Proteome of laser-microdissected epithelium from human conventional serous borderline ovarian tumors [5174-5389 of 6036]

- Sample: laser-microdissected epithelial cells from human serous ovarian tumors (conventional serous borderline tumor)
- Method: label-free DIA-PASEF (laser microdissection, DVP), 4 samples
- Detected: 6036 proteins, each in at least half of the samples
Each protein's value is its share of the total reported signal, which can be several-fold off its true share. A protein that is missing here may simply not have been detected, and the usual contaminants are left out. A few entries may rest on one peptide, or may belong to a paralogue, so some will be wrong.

| rank | gene name | abundance (ppm) |
| --- | --- | --- |
| 5174 | NEK1 | 8.6 |
| 5175 | PTK2B | 8.6 |
| 5176 | CHD8 | 8.6 |
| 5177 | SMUG1 | 8.6 |
| 5178 | ATXN7L3B | 8.6 |
| 5179 | RRM1 | 8.6 |
| 5180 | CYP20A1 | 8.6 |
| 5181 | COMMD9 | 8.6 |
| 5182 | MLST8 | 8.6 |
| 5183 | RASAL2 | 8.6 |
| 5184 | SERPINF1 | 8.6 |
| 5185 | DCAF11 | 8.6 |
| 5186 | TERF1 | 8.6 |
| 5187 | PDLIM2 | 8.6 |
| 5188 | TBC1D31 | 8.6 |
| 5189 | DAW1 | 8.6 |
| 5190 | PHACTR4 | 8.6 |
| 5191 | GPX7 | 8.6 |
| 5192 | DACT1 | 8.5 |
| 5193 | MED16 | 8.5 |
| 5194 | TATDN3 | 8.5 |
| 5195 | IFIT5 | 8.5 |
| 5196 | IVNS1ABP | 8.5 |
| 5197 | KIAA1671 | 8.5 |
| 5198 | CMTM3 | 8.5 |
| 5199 | HSPA12A | 8.5 |
| 5200 | PTGIS | 8.5 |
| 5201 | SERPINA6 | 8.5 |
| 5202 | PANK1 | 8.5 |
| 5203 | ANO6 | 8.5 |
| 5204 | RGS14 | 8.5 |
| 5205 | NUDT6 | 8.4 |
| 5206 | UNK | 8.4 |
| 5207 | SRGAP2 | 8.4 |
| 5208 | BBX | 8.4 |
| 5209 | HBS1L | 8.4 |
| 5210 | ATG16L1 | 8.4 |
| 5211 | KLK6 | 8.4 |
| 5212 | SLX9 | 8.4 |
| 5213 | RNF123 | 8.4 |
| 5214 | NUDT15 | 8.3 |
| 5215 | MTRES1 | 8.3 |
| 5216 | MEST | 8.3 |
| 5217 | UPF3A | 8.3 |
| 5218 | CRB2 | 8.3 |
| 5219 | HDAC3 | 8.3 |
| 5220 | SLU7 | 8.3 |
| 5221 | LRRC14 | 8.3 |
| 5222 | IMPACT | 8.3 |
| 5223 | ANAPC4 | 8.3 |
| 5224 | PYGO2 | 8.3 |
| 5225 | THOC7 | 8.3 |
| 5226 | TTC19 | 8.3 |
| 5227 | LRRC45 | 8.3 |
| 5228 | SDCBP2 | 8.3 |
| 5229 | HECTD3 | 8.3 |
| 5230 | KRTCAP2 | 8.3 |
| 5231 | ALDH1A3 | 8.3 |
| 5232 | ECHDC2 | 8.2 |
| 5233 | NEK5 | 8.2 |
| 5234 | MRPL30 | 8.2 |
| 5235 | EPX | 8.2 |
| 5236 | HDAC2 | 8.2 |
| 5237 | LSM14B | 8.2 |
| 5238 | MYO10 | 8.2 |
| 5239 | ALDH3A1 | 8.2 |
| 5240 | HEMK2 | 8.2 |
| 5241 | SIRT2 | 8.2 |
| 5242 | LIMS1 | 8.2 |
| 5243 | PIGO | 8.2 |
| 5244 | ATP6V0D2 | 8.2 |
| 5245 | TSEN54 | 8.1 |
| 5246 | TEKT2 | 8.1 |
| 5247 | GDPGP1 | 8.1 |
| 5248 | DVL2 | 8.1 |
| 5249 | ARL6 | 8.1 |
| 5250 | CPA4 | 8.1 |
| 5251 | FCGRT | 8.1 |
| 5252 | LGALS8 | 8.1 |
| 5253 | ATP2B3 | 8.1 |
| 5254 | MOB4 | 8.1 |
| 5255 | TMA16 | 8.1 |
| 5256 | KIRREL1 | 8.1 |
| 5257 | CEP89 | 8 |
| 5258 | NME9 | 8 |
| 5259 | SMAD2 | 8 |
| 5260 | MINDY1 | 8 |
| 5261 | CCDC65 | 8 |
| 5262 | AK8 | 8 |
| 5263 | B9D2 | 8 |
| 5264 | FHIP2B | 8 |
| 5265 | DAAM1 | 8 |
| 5266 | TBC1D2 | 8 |
| 5267 | FAM133B | 8 |
| 5268 | PRKACB | 8 |
| 5269 | COA7 | 8 |
| 5270 | ZFAND1 | 8 |
| 5271 | STK25 | 8 |
| 5272 | TRPV4 | 7.9 |
| 5273 | PXDN | 7.9 |
| 5274 | GBP4 | 7.9 |
| 5275 | MED4 | 7.9 |
| 5276 | CCDC88A | 7.9 |
| 5277 | MARCHF5 | 7.9 |
| 5278 | CCDC186 | 7.9 |
| 5279 | UHRF2 | 7.9 |
| 5280 | FOXP1 | 7.9 |
| 5281 | AASS | 7.9 |
| 5282 | SFSWAP | 7.9 |
| 5283 | ISCA1 | 7.9 |
| 5284 | UXT | 7.8 |
| 5285 | RAB3A | 7.8 |
| 5286 | PLEKHF2 | 7.8 |
| 5287 | ACSL4 | 7.8 |
| 5288 | CD82 | 7.8 |
| 5289 | CCP110 | 7.8 |
| 5290 | THAP11 | 7.8 |
| 5291 | IKBKB | 7.8 |
| 5292 | CDC42EP4 | 7.8 |
| 5293 | NHLRC3 | 7.8 |
| 5294 | ANKDD1B | 7.8 |
| 5295 | FMNL2 | 7.7 |
| 5296 | AAMP | 7.7 |
| 5297 | PLCB1 | 7.7 |
| 5298 | COA4 | 7.7 |
| 5299 | HEATR5B | 7.7 |
| 5300 | ISCU | 7.7 |
| 5301 | KLF16 | 7.7 |
| 5302 | LPGAT1 | 7.7 |
| 5303 | AKT1S1 | 7.7 |
| 5304 | SPPL2A | 7.7 |
| 5305 | ATP5MC1/ATP5MC3/ATP5MC2 | 7.7 |
| 5306 | PIK3R2 | 7.7 |
| 5307 | SP3 | 7.7 |
| 5308 | GGT7 | 7.6 |
| 5309 | HEXD | 7.6 |
| 5310 | CD207 | 7.6 |
| 5311 | KANK2 | 7.6 |
| 5312 | TRIM65 | 7.6 |
| 5313 | SLC44A4 | 7.6 |
| 5314 | RB1CC1 | 7.6 |
| 5315 | MRPL16 | 7.6 |
| 5316 | SERPINF2 | 7.6 |
| 5317 | ZNRD2 | 7.6 |
| 5318 | CLASP2 | 7.6 |
| 5319 | RNF214 | 7.6 |
| 5320 | HSPBAP1 | 7.6 |
| 5321 | TUBGCP6 | 7.6 |
| 5322 | CXXC5 | 7.6 |
| 5323 | RUNDC1 | 7.5 |
| 5324 | C1orf198 | 7.5 |
| 5325 | PLEKHA1 | 7.5 |
| 5326 | PMF1 | 7.5 |
| 5327 | ZNF629 | 7.5 |
| 5328 | GTPBP10 | 7.5 |
| 5329 | BTD | 7.5 |
| 5330 | NF1 | 7.5 |
| 5331 | MED24 | 7.5 |
| 5332 | POLR2J/POLR2J2/POLR2J3 | 7.5 |
| 5333 | PBX1 | 7.5 |
| 5334 | FLT1 | 7.5 |
| 5335 | ARHGAP12 | 7.5 |
| 5336 | EYA3 | 7.5 |
| 5337 | CA1 | 7.5 |
| 5338 | MLPH | 7.5 |
| 5339 | ARMC6 | 7.5 |
| 5340 | CSTF2T | 7.5 |
| 5341 | COL5A2 | 7.5 |
| 5342 | SGF29 | 7.4 |
| 5343 | KCNAB2 | 7.4 |
| 5344 | PMM1 | 7.4 |
| 5345 | RPS6KB1 | 7.4 |
| 5346 | SIPA1L1 | 7.4 |
| 5347 | STK36 | 7.4 |
| 5348 | NMES1 | 7.4 |
| 5349 | POLR3F | 7.4 |
| 5350 | ALDH1A2 | 7.4 |
| 5351 | WDR87 | 7.4 |
| 5352 | CSRP2 | 7.4 |
| 5353 | FAT1 | 7.4 |
| 5354 | POP7 | 7.4 |
| 5355 | THTPA | 7.4 |
| 5356 | ASXL2 | 7.3 |
| 5357 | SGTA | 7.3 |
| 5358 | MSMO1 | 7.3 |
| 5359 | MANSC1 | 7.3 |
| 5360 | TCAF1 | 7.3 |
| 5361 | SERINC5 | 7.3 |
| 5362 | MLF2 | 7.3 |
| 5363 | SNX8 | 7.3 |
| 5364 | ZNF280C | 7.3 |
| 5365 | B2M | 7.3 |
| 5366 | DLG5 | 7.3 |
| 5367 | C2 | 7.3 |
| 5368 | FAM98C | 7.3 |
| 5369 | MOB3A | 7.3 |
| 5370 | CABLES1 | 7.3 |
| 5371 | PROM1 | 7.3 |
| 5372 | OMA1 | 7.3 |
| 5373 | VASN | 7.3 |
| 5374 | SBF2 | 7.3 |
| 5375 | APOB | 7.3 |
| 5376 | NR1I3 | 7.3 |
| 5377 | BAG4 | 7.3 |
| 5378 | HLA-DQA1 | 7.3 |
| 5379 | PGS1 | 7.3 |
| 5380 | YIPF3 | 7.3 |
| 5381 | ADSS1 | 7.2 |
| 5382 | SMC6 | 7.2 |
| 5383 | VARS2 | 7.2 |
| 5384 | CLN6 | 7.2 |
| 5385 | NEBL | 7.2 |
| 5386 | C4BPA | 7.2 |
| 5387 | GPS2 | 7.2 |
| 5388 | FOLR1 | 7.2 |
| 5389 | SMC5 | 7.2 |